## Germline-targeted Cmb proximity partners in Drosophila males by GFP-nanobody TurboID

Combover (Cmb) is the Drosophila PCM1, the scaffold of centriolar satellites. Flies carried GFP-tagged Cmb expressed from its own promoter and also expressed a GFP nanobody fused to TurboID from the germline eggless promoter, so the enzyme is recruited to Cmb in germ cells. Control flies expressed the nanobody-TurboID without Cmb:GFP. Whole-fly lysates were used, and biotinylated proteins were collected on streptavidin.

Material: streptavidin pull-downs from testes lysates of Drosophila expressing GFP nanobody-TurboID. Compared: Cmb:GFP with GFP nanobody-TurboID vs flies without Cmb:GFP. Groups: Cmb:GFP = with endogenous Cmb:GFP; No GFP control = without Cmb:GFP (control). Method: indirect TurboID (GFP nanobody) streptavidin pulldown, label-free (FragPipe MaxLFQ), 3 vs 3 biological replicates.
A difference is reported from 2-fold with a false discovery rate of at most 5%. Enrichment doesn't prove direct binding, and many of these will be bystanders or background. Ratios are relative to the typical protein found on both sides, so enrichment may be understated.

Of 989 proteins tested, 183 were enriched.

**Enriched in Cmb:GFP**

| gene | protein | fold | q |
| --- | --- | --- | --- |
| cmb | Combover, isoform A | 500× | 4e-10 |
| gek | Serine/threonine-protein kinase Genghis Khan | 22× | 4e-08 |
| Ack | Activated Cdc42 kinase Ack | 18× | 4e-07 |
| CYLD | Cylindromatosis, isoform D | 12× | 8e-07 |
| mask | Ankyrin repeat and KH domain-containing protein mask | 9.2× | 7e-07 |
| Vav | Protein vav | 7.4× | 1e-07 |
| faf | Probable ubiquitin carboxyl-terminal hydrolase FAF | 7.3× | 3e-06 |
| Svil | Supervillin, isoform AE | 7.2× | 9e-08 |
| Mgtor | Nucleoprotein TPR | 5.2× | 1e-06 |
| msk | D-Importin 7/RanBP7 | 5.1× | 4e-07 |
| sip2 | LD08056p | 5.1× | 6e-07 |
| Droj2 | DnaJ-like-2, isoform A | 4.9× | 1e-06 |
| orb2 | Translational regulator orb2 | 4.4× | 4e-06 |
| 4E-T | Eukaryotic translation initiation factor 4E transporter | 4.4× | 2e-06 |
| gw | Protein Gawky | 4.4× | 3e-06 |
| NAT1 | NAT1, isoform D | 4.1× | 3e-05 |
| Pfrx | 6-phosphofructo 2-kinase/fructose 2,6-bisphosphatase long form | 4.1× | 1e-05 |
| RhoGAP1A | Rho GTPase activating protein at 1A, isoform E | 4× | 5e-05 |
| Rpt6 | 26S proteasome regulatory subunit 8 | 3.9× | 1e-05 |
| CT14230 | DUF753 domain-containing protein | 3.9× | 5e-05 |
| eIF4E1 | Eukaryotic translation initiation factor 4E1 | 3.8× | 1e-05 |
| Zyx | Zyx102 protein | 3.8× | 4e-05 |
| eIF4G2 | Eukaryotic translation initiation factor 4G2, isoform A | 3.7× | 7e-06 |
| Gyf | GIGYF family protein Gyf | 3.7× | 1e-06 |
| eRF3 | Eukaryotic translation release factor 3, isoform A | 3.6× | 8e-07 |
| Dmel\CG1648 | Uncharacterized protein, isoform B | 3.6× | 3e-06 |
| Snx6 | Sorting nexin 6, isoform B | 3.5× | 2e-06 |
| Slmap | Sarcolemmal membrane-associated protein | 3.4× | 1e-06 |
| eIF2beta | Eukaryotic translation initiation factor 2 subunit 2 | 3.3× | 3e-05 |
| Hsp68 | Heat shock protein 68 | 3.3× | 3e-05 |
| TrxT | Thioredoxin-T | 3.3× | 3e-05 |
| lqfR | Liquid facets-Related, isoform D | 3.3× | 2e-05 |
| DnaJ-H | DnaJ homolog, isoform C | 3.3× | 2e-05 |
| Vps53 | Vacuolar protein sorting-associated protein 53 homolog | 3.2× | 0.0002 |
| tacc | Transforming acidic coiled-coil protein, isoform K | 3.2× | 2e-05 |
| CAP | CAP, isoform AC | 3.2× | 6e-05 |
| Edc3 | Enhancer of mRNA-decapping protein 3 | 3.2× | 3e-06 |
| gNacalpha | GH09281p | 3.1× | 2e-06 |
| Atg18a | Autophagy-related 18a, isoform E | 3.1× | 5e-05 |
| HBS1 | Protein HBS1 | 3× | 0.0001 |
| RhoGAPp190 | Rho GTPase-activating protein 190 | 3× | 0.0001 |
| pcm | 5'-3' exoribonuclease 1 | 3× | 0.0001 |
| CG8858 | Proteasome-associated protein ECM29 homolog | 2.9× | 6e-06 |
| FASN3 | Fatty acid synthase 3 | 2.9× | 3e-06 |
| GckIII | non-specific serine/threonine protein kinase | 2.9× | 3e-05 |
| Rpn11 | 26S proteasome non-ATPase regulatory subunit 14 | 2.9× | 0.0001 |
| Larp4B | La-related protein Larp4B | 2.9× | 2e-05 |
| G6pd | Glucose-6-phosphate 1-dehydrogenase | 2.9× | 1e-05 |
| ArfGAP3 | ADP-ribosylation factor GTPase activating protein 3, isoform H | 2.9× | 2e-05 |
| nocte | LP18708p | 2.9× | 7e-06 |
| Dmel\CG2681 | E3 ubiquitin-protein ligase | 2.8× | 9e-05 |
| eEF1delta | Probable elongation factor 1-delta | 2.8× | 2e-05 |
| nudC | Nuclear migration protein nudC | 2.8× | 4e-06 |
| BcDNA:RH17411 | GEO09647p1 | 2.8× | 5e-05 |
| Bruce | BIR repeat containing ubiquitin-conjugating enzyme, isoform B | 2.8× | 3e-05 |
| Acox1 | Acyl-coenzyme A oxidase 1 | 2.7× | 4e-05 |
| Npl4 | Nuclear protein localization protein 4 homolog | 2.7× | 0.0002 |
| Sin3A | Sin3A, isoform G | 2.7× | 2e-05 |
| Nmt | Glycylpeptide N-tetradecanoyltransferase | 2.7× | 9e-06 |
| Srp54k | Signal recognition particle 54 kDa protein | 2.7× | 3e-05 |
| CG8635 | Zinc finger CCCH domain-containing protein 15 homolog | 2.6× | 3e-05 |
| mxt | Eukaryotic translation initiation factor 4E-binding protein Mextli | 2.6× | 0.007 |
| CG9951 | Coiled-coil domain-containing protein 22 homolog | 2.6× | 4e-05 |
| kermit | GH21964p | 2.6× | 3e-05 |
| larp | La-related protein 1 | 2.6× | 0.0001 |
| Ist1 | IST1 homolog | 2.6× | 0.002 |
| HIP | Hsc70-interacting protein 1 | 2.6× | 3e-05 |
| mahe | RNA helicase | 2.6× | 0.0002 |
| MetRS | Methionine--tRNA ligase, cytoplasmic | 2.6× | 0.0002 |
| Dmel\CG9330 | ATP-binding cassette sub-family F member 3 | 2.6× | 0.0002 |
| ArfGAP1 | ADP-ribosylation factor GTPase activating protein 1, isoform A | 2.6× | 3e-05 |
| Usp10 | ubiquitinyl hydrolase 1 | 2.5× | 5e-05 |
| eIF4G1 | Eukaryotic translation initiation factor 4G1, isoform B | 2.5× | 5e-06 |
| egg | Histone-lysine N-methyltransferase eggless | 2.5× | 6e-05 |
| CG3760 | Protein CDV3 homolog | 2.5× | 5e-05 |
| HspB8 | RE23625p | 2.5× | 0.0003 |
| kis | Kismet, isoform C | 2.5× | 2e-05 |
| iPLA2-VIA | phospholipase A2 | 2.5× | 7e-05 |
| Atx2 | Ataxin-2 homolog | 2.5× | 8e-05 |
| vig2 | Vig2, isoform B | 2.5× | 3e-05 |
| DCP1 | Decapping protein 1, isoform A | 2.5× | 9e-05 |
| eIF4B | Eukaryotic initiation factor 4B | 2.5× | 2e-05 |
| tud | Protein tudor | 2.5× | 9e-06 |
| Fam114A | FI01459p | 2.5× | 4e-05 |
| CG17683 | Probable cytosolic Fe-S cluster assembly factor CG17683 | 2.5× | 3e-05 |
| rudhira | Breast carcinoma-amplified sequence 3 homolog | 2.4× | 0.0004 |
| cindr | CIN85 and CD2AP related, isoform J | 2.4× | 0.0007 |
| Dmel\CG9281 | ATP-binding cassette sub-family F member 2 | 2.4× | 2e-05 |
| fidipidine | Coiled-coil domain-containing protein 93 | 2.4× | 2e-05 |
| p47 | NSFL1 cofactor p47 | 2.4× | 0.0001 |
| bic | Transcription factor BTF3 | 2.4× | 4e-05 |
| Dmel\CG15717 | CG15717-PA | 2.4× | 5e-05 |
| vig | LD07162p | 2.4× | 0.0003 |
| Non1 | Nucleolar GTP-binding protein 1 | 2.4× | 8e-05 |
| zormin | Zormin, isoform J | 2.4× | 3e-05 |
| Dmel\CG6195 | AT06125p | 2.4× | 4e-05 |
| IleRS | isoleucine--tRNA ligase | 2.4× | 0.0001 |
| IntS3 | Integrator complex subunit 3 | 2.3× | 0.0008 |
| Akap200 | A-kinase anchor protein 200 | 2.3× | 0.0008 |
| MED6 | Mediator of RNA polymerase II transcription subunit 6 | 2.3× | 0.002 |
| Clbn | Ribosome quality control complex subunit NEMF homolog | 2.3× | 3e-05 |
| lolal | Longitudinals lacking protein-like | 2.3× | 0.0002 |
| eIF3c | Eukaryotic translation initiation factor 3 subunit C | 2.3× | 4e-05 |
| GM130 | Golgi matrix protein 130 kD | 2.3× | 0.003 |
| Sec20 | IP18173p | 2.3× | 0.002 |
| Dmel\CG3226 | Calcyclin-binding protein | 2.3× | 0.0007 |
| Srp68 | Signal recognition particle subunit SRP68 | 2.3× | 5e-05 |
| pho | Polycomb protein PHO | 2.3× | 0.0004 |
| DmTOM1 | GH05942p | 2.3× | 0.0002 |
| Dmel\CG1416 | LD43819p | 2.2× | 4e-05 |
| wrd | Well-rounded, isoform B | 2.2× | 0.0005 |
| CaMKI | Calcium/calmodulin dependent protein kinase I | 2.2× | 9e-05 |
| Nup214 | Nuclear pore complex protein Nup214 | 2.2× | 3e-05 |
| Nup98-96 | Nuclear pore complex protein Nup98-Nup96 | 2.2× | 7e-05 |
| Dus4 | LD05576p | 2.2× | 0.0005 |
| Abp1 | Drebrin-like protein | 2.2× | 0.002 |
| fs(1)Yb | Female sterile (1) Yb | 2.2× | 0.0002 |
| cup | Protein cup | 2.2× | 9e-05 |
| Slh | Protein sly1 homolog | 2.2× | 0.001 |
| Lsd-2 | Lipid storage droplets surface-binding protein 2 | 2.2× | 5e-05 |
| uncNacbeta | Transcription factor BTF3 | 2.2× | 0.0009 |
| BcDNA:RH27395 | Uncharacterized protein, isoform O | 2.2× | 3e-05 |
| Prosalpha6 | Proteasome subunit alpha type-1 | 2.1× | 0.001 |
| CysRS | Cysteine--tRNA ligase, cytoplasmic | 2.1× | 5e-05 |
| Fkbp59 | FK506-binding protein 59 | 2.1× | 0.0001 |
| dsh | Segment polarity protein dishevelled | 2.1× | 0.0004 |
| Vap33 | LD30122p | 2.1× | 9e-05 |
| Gasp | Gasp, isoform A | 2.1× | 4e-05 |
| Ttc1 | Tetratricopeptide repeat protein 1 | 2.1× | 2e-05 |
| Sdb | Titin | 2.1× | 4e-05 |
| Eps-15 | Epidermal growth factor receptor pathway substrate clone 15, isoform A | 2.1× | 0.001 |
| CCT8 | T-complex protein 1 subunit theta | 2.1× | 0.0001 |
| CG17338 | LD28489p | 2.1× | 0.0003 |
| Drp1 | Dynamin related protein 1, isoform A | 2.1× | 5e-05 |
| Syx4 | Syntaxin-4 | 2.1× | 0.0006 |
| CG3950 | Uncharacterized protein, isoform T | 2.1× | 5e-05 |
| Cdc37 | Hsp90 co-chaperone Cdc37 | 2.1× | 0.002 |
| sds22 | GH07711p | 2× | 0.0002 |
| lig | Protein lingerer | 2× | 9e-05 |
| Sf3b3 | Splicing factor 3B subunit 3 | 2× | 0.0002 |
| deltaCOP | Coatomer subunit delta | 2× | 0.0004 |
| Prosalpha3 | Proteasome subunit alpha type-4 | 2× | 0.008 |
| tmod | Tropomodulin, isoform N | 2× | 9e-05 |
| Vm32E | Vitelline membrane protein Vm32E | 2× | 0.001 |
| Veneno | Tudor domain-containing protein 1 | 2× | 0.0001 |
| eRF1 | Eukaryotic peptide chain release factor subunit 1 | 2× | 0.001 |

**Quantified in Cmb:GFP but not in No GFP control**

| gene | description | replicates detected |
| --- | --- | --- |
| ORY | Occludin-Related Y | 3/3 |
| Dmel\CG5681 | Uncharacterized protein | 3/3 |
| Tomosyn | Tomosyn, isoform C | 3/3 |
| mib1 | E3 ubiquitin-protein ligase mind-bomb | 3/3 |
| kel | Ring canal kelch protein | 3/3 |
| Dmel\CG3397 | GH17980p | 3/3 |
| l(2)41Ab | Lethal (2) 41Ab, isoform A | 3/3 |
| Traf-like | RE66324p | 3/3 |
| Atg3 | Ubiquitin-like-conjugating enzyme ATG3 | 3/3 |
| lva | Protein lava lamp | 3/3 |
| ctrip | E3 ubiquitin-protein ligase | 3/3 |
| unc-13 | Unc-13, isoform E | 3/3 |
| TMPK | Thymidylate kinase | 3/3 |
| Dmel\CG46463 | Uncharacterized protein | 3/3 |
| Ccdc39 | Coiled-coil domain-containing protein 39 | 3/3 |
| Ppm1 | protein-serine/threonine phosphatase | 3/3 |
| Dmel\CG4669 | FI09606p | 3/3 |
| Cnb | Centrobin, isoform A | 3/3 |
| Patr-1 | Protein associated with topo II related-1, isoform A | 3/3 |
| Dmel\CG14540 | Uncharacterized protein | 3/3 |
| Dmel\CG17687 | Cilia- and flagella-associated protein 43 | 3/3 |
| Lasp | LIM and SH3 domain protein Lasp | 3/3 |
| Dmel\CG32820 | LD08455p | 3/3 |
| trio | Trio, isoform A | 3/3 |
| REG | LD45860p | 3/3 |
| Sec16 | Secretory 16, isoform I | 3/3 |
| pyd | Polychaetoid, isoform O | 3/3 |
| ND-51L1 | NADH dehydrogenase [ubiquinone] flavoprotein 1, mitochondrial | 3/3 |
| Dmel\CG9643 | Protein-lysine N-methyltransferase CG9643 | 3/3 |
| Dmel\CG11882 | FI15955p1 | 3/3 |
| Nacalpha | Nascent polypeptide-associated complex subunit alpha | 3/3 |
| Jupiter | Microtubule-associated protein Jupiter | 3/3 |
| Dmel\CG3345 | GH27858p | 3/3 |
| APP-BP1 | Nedd8-activating enzyme E1 regulatory subunit | 3/3 |
| BicC | Protein bicaudal C | 3/3 |
| CG1354 | Obg-like ATPase 1 | 3/3 |
| egl | Egalitarian, isoform B | 3/3 |

Apart from Cmb itself, the enriched proteins include the kinases Genghis Khan and Ack, the deubiquitinases CYLD and FAF, and a cluster of translation regulators (4E-T, Gawky, Gyf, eIF4E1, eIF4G2, orb2). This points to an association of satellites with RNA-granule and translation machinery.